Formin-binding protein 4 (FNBP4), Homo sapiens (entries 1 to 217 of 435)

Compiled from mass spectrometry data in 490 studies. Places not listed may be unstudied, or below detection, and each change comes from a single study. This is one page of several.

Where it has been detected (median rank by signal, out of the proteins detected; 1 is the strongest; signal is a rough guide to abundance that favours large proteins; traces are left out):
• RC-K8 cells — rank 1500 of 7800 (1 study)
• A549-ACE2 cells (Homo sapiens with Severe acute respiratory syndrome coronavirus 2) — rank 1500 of 6300 (1 study)
• blastocyst — rank 1500 of 5800 (1 study)
• A549-ACE2 cells — rank 1500 of 6300 (1 study)
• iPSC-derived dopaminergic neurons — rank 1900 of 8800 (1 study)
• hESC-derived organoids — rank 1800 of 7200 (1 study)
• Mast97 cells — rank 2000 of 8700 (1 study)
• naive pluripotent stem cells — rank 1400 of 4300 (1 study)
• MUTZ-3 cells — rank 1400 of 4200 (1 study)
• LS180 cells — rank 2300 of 11000 (1 study)
• OCI-Ly1 cells — rank 2000 of 7900 (1 study)
• KBM-7 cells — rank 2000 of 7500 (1 study)
• A549 cells (Homo sapiens with Influenza A virus) — rank 2200 of 8800 (2 studies, 1300 to 3000)
• NALM-6 cells — rank 2100 of 8100 (1 study)
• MAST109 cells — rank 2200 of 8700 (1 study)
• TIG-3 cells — rank 1900 of 6700 (1 study)
• Flp-In T-REx 293 cells — rank 2100 of 8300 (1 study)
• B cells — rank 1700 of 4900 (2 studies, 1100 to 2200)
• fibroblasts (Homo sapiens with Human betaherpesvirus 5) — rank 2000 of 6900 (1 study)
• JJN-3 cells — rank 2200 of 8400 (1 study)
• K029A cells — rank 2000 of 6600 (1 study)
• KCNR cells — rank 2400 of 8700 (1 study)
• NCI-H929 cells — rank 2400 of 8500 (1 study)
• KYSE-270 cells — rank 2400 of 8300 (1 study)
• OV81.2 cells — rank 2300 of 7200 (1 study)
• THP-1 macrophages (Homo sapiens with Vaccinia virus) — rank 2300 of 7200 (1 study)
• cancer cell lines — rank 2300 of 7300 (1 study)
• trophectoderm-like cells — rank 2500 of 8600 (1 study)
• SK-BR-3 cells — rank 2000 of 5700 (2 studies, 1800 to 2300)
• SU.86.86 cells — rank 2400 of 7900 (1 study)
• BT-20 cells — rank 2500 of 8100 (1 study)
• peripheral blood mononuclear cells — rank 2200 of 5900 (3 studies, 2100 to 4200)
• PEO1 cells — rank 2200 of 6300 (1 study)
• prostate tumor orthograft (Homo sapiens with Mus musculus) — rank 1500 of 2700 (1 study)
• cultured breast cell line — rank 2400 of 6900 (1 study)
• iPSC-derived retinal pigment epithelium — rank 2500 of 7600 (1 study)
• bone marrow plasma cells — rank 2200 of 5900 (1 study)
• LNCaP AI cells — rank 2400 of 6700 (1 study)
• OV231 cells — rank 2500 of 7200 (1 study)
• A549 cells (Homo sapiens with Simian adenovirus Y25 with Severe acute respiratory syndrome coronavirus 2) — rank 2400 of 6400 (1 study)
• MEL202 R625G-DEG cells — rank 2700 of 7900 (1 study)
• lymphoma cell lines — rank 2900 of 9100 (1 study)
• Hs 578T cells — rank 2200 of 5500 (1 study)
• stem cell-derived islets — rank 2100 of 4700 (1 study)
• ARPE-19 cells — rank 2800 of 8300 (1 study)
• HCT-15 cells — rank 2400 of 5900 (2 studies, 1400 to 3400)
• SUM159PT cells — rank 2400 of 6000 (4 studies, 2300 to 3700)
• Ewing sarcoma cells — rank 2700 of 7300 (1 study)
• HFFF-TERT fibroblasts (Homo sapiens with Human betaherpesvirus 5) — rank 2700 of 7000 (2 studies, 2400 to 3000)
• AMO-1 cells — rank 2000 of 3900 (2 studies, 1500 to 2500)
• pancreatic cancer cells — rank 2500 of 6300 (3 studies, 1800 to 2600)
• LM3 cells — rank 2300 of 5300 (1 study)
• HFFF2 cells (Homo sapiens with Human betaherpesvirus 5) — rank 2700 of 6800 (1 study)
• U2OS cells — rank 2800 of 7400 (9 studies, middle half 2500 to 3900)
• HaCaT cells (Homo sapiens with Human alphaherpesvirus 1) — rank 2500 of 5800 (1 study)
• MM.1S cells — rank 2500 of 6100 (6 studies, 1500 to 3700)
• TEX cells — rank 2700 of 6800 (1 study)
• LP-1 cells — rank 3000 of 8100 (1 study)
• GSC456 glioblastoma stem cells — rank 2800 of 7000 (1 study)
• mammary xenograft tumor (Homo sapiens with Mus musculus) — rank 3000 of 8100 (1 study)
• OVCAR-3 cells — rank 3100 of 8700 (2 studies, 1800 to 4400)
• Kasumi-1 cells — rank 2000 of 3600 (2 studies, 1400 to 2500)
• SCC13 cells — rank 2200 of 4400 (1 study)
• NCI-H1568 cells — rank 2800 of 7200 (1 study)
• cerebral organoids — rank 2800 of 6800 (3 studies, 2700 to 4900)
• N/TERT-1 keratinocytes — rank 2800 of 6900 (1 study)
• A549 cells (Homo sapiens with Severe acute respiratory syndrome coronavirus 2) — rank 2600 of 6000 (2 studies, 2100 to 3200)
• giant cell tumor of bone cells — rank 2900 of 7000 (1 study)
• BT-549 cells — rank 2900 of 7000 (3 studies, 2000 to 3000)
• CD4+ T cells — rank 3000 of 7700 (2 studies, 3000 to 3100)
• RKO cells — rank 2900 of 7000 (5 studies, 1500 to 3800)
• HFFF-TERT fibroblasts (Homo sapiens with human cytomegalovirus) — rank 3000 of 7300 (1 study)
• DLD-1 cells — rank 3100 of 7800 (4 studies, 1700 to 5000)
• LNCaP cells — rank 2800 of 6400 (4 studies, 2500 to 3100)
• OVCAR-8 cells — rank 2800 of 6300 (2 studies, 2400 to 3100)
• HEK293T cells — rank 2900 of 6700 (24 studies, middle half 2500 to 3500)
• BeWo b30 cells — rank 2200 of 4000 (1 study)
• Jurkat cells — rank 3000 of 7100 (10 studies, middle half 2800 to 3400)
• fibroblasts (Homo sapiens with human cytomegalovirus) — rank 2900 of 6600 (1 study)
• A549-hACE2 cells — rank 2900 of 6700 (1 study)
• SF188 cells — rank 1900 of 2800 (1 study)
• neural progenitor cells — rank 3100 of 7300 (3 studies, 2500 to 4000)
• 1321N1 cells — rank 3700 of 11000 (1 study)
• COR-L24 cells — rank 3300 of 8500 (1 study)
• memory T cells — rank 2700 of 5500 (1 study)
• HepG2 cells — rank 3200 of 7800 (11 studies, middle half 3100 to 3800)
• T-ALL cells — rank 3100 of 7500 (1 study)
• MCF-7 cells — rank 3000 of 6900 (15 studies, middle half 2800 to 3700)
• T24 cells — rank 3200 of 7700 (2 studies, 2300 to 4100)
• DKFZ-BT40 cells — rank 2700 of 5600 (1 study)
• ovarian clear cell carcinoma cells — rank 2900 of 6100 (1 study)
• urothelial cells (Homo sapiens with BK polyomavirus) — rank 3200 of 7500 (1 study)
• embryoid bodies — rank 3100 of 7200 (1 study)
• double-positive cells — rank 2800 of 5800 (1 study)
• A549-hACE2 cells (Homo sapiens with Severe acute respiratory syndrome coronavirus 2) — rank 3000 of 6700 (1 study)
• urothelial cells — rank 3200 of 7500 (1 study)
• imBMEP-A cells — rank 2200 of 3500 (1 study)
• A2780 cells — rank 3200 of 7300 (3 studies, 2300 to 3200)
• Caco-2 cells — rank 3100 of 7100 (2 studies, 2500 to 3800)
• THP-1 macrophages — rank 3000 of 6300 (2 studies, 2200 to 3700)
• HLE-B3 cells — rank 2500 of 4600 (1 study)
• neurons — rank 2800 of 5800 (1 study)
• osteosarcoma cells — rank 3200 of 7100 (1 study)
• T47D cells — rank 2900 of 5700 (4 studies, 2000 to 3300)
• 22Rv1 cells — rank 3000 of 6300 (4 studies, 1900 to 4000)
• MNT-1 cells — rank 2900 of 5800 (2 studies, 2300 to 3500)
• Ramos cells — rank 3100 of 6600 (3 studies, 2400 to 4500)
• BLM cells — rank 3300 of 7700 (1 study)
• bone marrow mesenchymal stem cells — rank 3200 of 7100 (1 study)
• KM12L4a cells — rank 2900 of 5600 (1 study)
• naive T cells — rank 2800 of 5400 (1 study)
• TT cells — rank 3400 of 8100 (1 study)
• H460 cells — rank 3100 of 6500 (1 study)
• renal proximal tubular epithelial cells — rank 3300 of 7500 (1 study)
• foreskin fibroblasts — rank 3300 of 7200 (1 study)
• VL-17A cells — rank 3000 of 6100 (1 study)
• MDA-MB-231-LM2 cells — rank 2900 of 5600 (1 study)
• PSN1 cells — rank 3600 of 8900 (1 study)
• KM12 cells — rank 3200 of 6700 (1 study)
• iPSC-derived neural cells — rank 3500 of 8300 (1 study)
• K562 cells — rank 3000 of 6200 (19 studies, middle half 2200 to 3300)
• cervical squamous cell carcinoma cells — rank 3100 of 6300 (1 study)
• OPM-2 cells — rank 3500 of 8100 (1 study)
• HCCLM3 cells — rank 3000 of 5800 (1 study)
• MIA PaCa-2 cells — rank 3100 of 6500 (6 studies, 2500 to 4000)
• BT-474 cells — rank 3000 of 5800 (4 studies, 2000 to 4500)
• SK-N-BE(2) cells — rank 3200 of 6600 (2 studies, 3100 to 3200)
• fibroblasts — rank 3300 of 7300 (3 studies, 3200 to 3700)
• RS4;11 cells — rank 3000 of 5800 (1 study)
• NB1 cells — rank 3600 of 8300 (2 studies, 2100 to 5000)
• VCaP cells — rank 3300 of 7100 (1 study)
• SW480 cells — rank 3300 of 6900 (7 studies, 2800 to 3800)
• SW1990 cells — rank 3300 of 7000 (1 study)
• EBC-1 cells — rank 2800 of 5000 (2 studies, 2000 to 3600)
• HT-1080 cells — rank 3600 of 8200 (3 studies, 1600 to 3600)
• dermal microvascular endothelial cells — rank 3300 of 6700 (2 studies, 3100 to 3500)
• renal proximal tubular epithelial cells (Homo sapiens with BK polyomavirus) — rank 3500 of 7500 (1 study)
• MCF7 and T47D cells — rank 3500 of 7400 (1 study)
• HEK293 cells — rank 3400 of 7100 (31 studies, middle half 2800 to 3700)
• telencephalic organoids — rank 3100 of 5900 (1 study)
• DAOY cells — rank 3400 of 7000 (1 study)
• CD34+ hematopoietic stem/progenitor cells — rank 3400 of 7000 (1 study)
• HAP1 cells — rank 3500 of 7100 (10 studies, middle half 3200 to 3800)
• Huh7 cells (Homo sapiens with SARS coronavirus) — rank 3300 of 6500 (1 study)
• Huh7 cells (Homo sapiens with MERS coronavirus) — rank 3400 of 6900 (1 study)
• EA.hy926 cells — rank 3700 of 7900 (2 studies, 2900 to 4400)
• A375 cells — rank 3400 of 6800 (7 studies, 2200 to 4200)
• A549 cells — rank 3500 of 7200 (15 studies, middle half 2600 to 4200)
• chronic lymphocytic leukemia cells — rank 2600 of 4000 (2 studies, 2600 to 2700)
• SEM cells — rank 3800 of 8100 (1 study)
• HaCaT cells — rank 3800 of 8400 (3 studies, 2500 to 4100)
• SaOS-2 cells — rank 3100 of 5400 (2 studies, 1700 to 4500)
• neural stem cells — rank 3900 of 8400 (2 studies, 3500 to 4300)
• glioblastoma cells — rank 3900 of 8700 (2 studies, 3000 to 4900)
• pancreas — rank 3300 of 6200 (1 study)
• U-87 MG cells — rank 3800 of 7900 (2 studies, 3700 to 3800)
• embryonic stem cells — rank 3800 of 8100 (4 studies, 3000 to 4600)
• A431 cells — rank 3800 of 8000 (2 studies, 2900 to 4700)
• T cells — rank 3000 of 4900 (2 studies, 2700 to 3200)
• iPSC-derived neuronal cells — rank 3700 of 7600 (1 study)
• H441 cells — rank 3800 of 7700 (2 studies, 3200 to 4300)
• LM2 cells — rank 3700 of 7400 (1 study)
• HUVEC — rank 3900 of 8500 (3 studies, 3300 to 4600)
• OCI-AML3 cells — rank 3100 of 5200 (2 studies, 2600 to 3600)
• Huh7 cells — rank 3700 of 7500 (8 studies, middle half 3500 to 4100)
• MFM223 and MDA-MB-231 cells — rank 3600 of 6900 (1 study)
• differentiated neural progenitor cells — rank 3300 of 5900 (1 study)
• SK-N-BE(2) cells (Homo sapiens with Human alphaherpesvirus 3) — rank 3200 of 5600 (1 study)
• ERα-CALUX cells — rank 3000 of 4700 (1 study)
• tumor — rank 3400 of 6200 (1 study)
• WaGa cells (Homo sapiens with Merkel cell polyomavirus) — rank 2800 of 4200 (1 study)
• HFFF2 cells — rank 3500 of 6700 (1 study)
• SW620 cells — rank 3600 of 6800 (3 studies, 2700 to 4000)
• HMy2.C1R cells — rank 3800 of 7700 (1 study)
• prostate cancer cells — rank 4000 of 8400 (2 studies, 3800 to 4200)
• HCT116 cells — rank 3700 of 7200 (13 studies, middle half 3100 to 4300)
• fibroblasts (Homo sapiens with Murine respirovirus) — rank 3700 of 7300 (1 study)
• HMC3 cells — rank 3900 of 8100 (2 studies, 3400 to 4500)
• LS1034 cells — rank 3900 of 7900 (1 study)
• iPSC-derived macrophages — rank 4200 of 9100 (1 study)
• MDA-MB-468 cells — rank 3600 of 6700 (3 studies, 2500 to 4200)
• MD55A3 cells — rank 3900 of 7700 (1 study)
• SH-SY5Y cells — rank 3800 of 7500 (11 studies, middle half 3200 to 4100)
• Caco-2 cells (Homo sapiens with Severe acute respiratory syndrome coronavirus 2) — rank 3500 of 6300 (2 studies, 3200 to 3800)
• colorectal cancer organoids — rank 3500 of 6200 (1 study)
• iPSC-derived cardiomyocyte differentiation culture — rank 2900 of 4400 (1 study)
• AML cells — rank 3400 of 5800 (4 studies, 2400 to 3800)
• D283 Med cells — rank 4400 of 9600 (1 study)
• NCI-H292 cells — rank 3500 of 6000 (1 study)
• vertebra — rank 3400 of 5700 (1 study)
• MOLT-4 cells — rank 3400 of 5600 (2 studies, 3200 to 3500)
• Merkel cell carcinoma xenograft tumor (Homo sapiens with Mus musculus) — rank 4700 of 11000 (1 study)
• mesangial cells — rank 3800 of 6800 (1 study)
• MCF10A cells — rank 3900 of 7200 (5 studies, 2600 to 4800)
• NCI-H1975 cells — rank 4100 of 7900 (1 study)
• skin fibroblasts — rank 3700 of 6500 (2 studies, 2800 to 4600)
• mobilized peripheral blood CD34+ cells — rank 4200 of 8300 (1 study)
• Calu-3 cells (Homo sapiens with Severe acute respiratory syndrome coronavirus 2) — rank 4000 of 7400 (3 studies, 3800 to 4400)
• Huh7 cells (Homo sapiens with Severe acute respiratory syndrome coronavirus 2) — rank 4000 of 7600 (1 study)
• MDA-MB-231 cells — rank 3600 of 6200 (12 studies, middle half 2600 to 3900)
• SK-MEL-147 cells — rank 4100 of 8000 (1 study)
• 1BR3-hTERT cells — rank 4000 of 7400 (1 study)
• KG-1a cells — rank 3600 of 6000 (1 study)
• leukemic stem/progenitor cells — rank 4100 of 7800 (1 study)
• SK-MEL-28 cells — rank 4800 of 11000 (1 study)
• IMR-90 cells — rank 4000 of 7500 (1 study)
• induced pluripotent stem cells — rank 4100 of 7800 (11 studies, middle half 3500 to 4500)
• MEG-01 cells — rank 4000 of 7300 (2 studies, 3100 to 4900)
• iPSC-derived cardiomyocytes — rank 3800 of 6500 (3 studies, 3700 to 4100)
• 293T cells (Homo sapiens with Severe acute respiratory syndrome coronavirus 2) — rank 4100 of 7600 (1 study)
• SNU-C5 cells (Homo sapiens with Escherichia coli) — rank 4500 of 9100 (1 study)
• Calu-3 cells — rank 4100 of 7400 (2 studies, 3800 to 4300)
• THP-1 cells — rank 3700 of 6200 (6 studies, 2200 to 4200)
• EOL-1 cells — rank 3600 of 5900 (1 study)
• 293T cells — rank 4100 of 7600 (1 study)
• cardiac organoids — rank 3800 of 6600 (1 study)
• NT2-D1 cells — rank 3300 of 4800 (1 study)